TKT (Transket_pyr domain-containing protein) in Cavia porcellus

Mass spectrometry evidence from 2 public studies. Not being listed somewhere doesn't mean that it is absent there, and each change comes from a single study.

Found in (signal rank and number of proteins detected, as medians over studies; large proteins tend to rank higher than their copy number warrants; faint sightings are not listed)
- retina; no. 130 of 6600 (1 study)
- cochlea; no. 59 of 1300 (1 study)
- choroid; no. 190 of 6700 (1 study)
- sclera; no. 260 of 6100 (1 study)